**Citrate lyase acyl carrier protein (citD) in Escherichia coli**

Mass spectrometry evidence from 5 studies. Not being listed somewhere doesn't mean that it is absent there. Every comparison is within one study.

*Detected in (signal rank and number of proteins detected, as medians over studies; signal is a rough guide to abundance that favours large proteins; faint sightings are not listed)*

cultured cells (Escherichia coli with Eggerthella lenta)	rank 790 of 1300 (1 study)
biofilm	rank 1600 of 2400 (1 study)
biofilm (Proteus mirabilis with Escherichia coli with Enterococcus faecalis)	rank 2700 of 5700 (1 study)
biofilm (Proteus mirabilis with Escherichia coli)	rank 2800 of 5300 (1 study)

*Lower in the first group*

aerobic vs anaerobic growth, wild type — uropathogenic Escherichia coli CFT073 cells grown in MOPS glucose minimal medium — 37× (n=3)
corramycin (0.125x MIC) vs DMSO — Escherichia coli ATCC 25922 cells grown in LB to early stationary phase — 1.6× (n=4)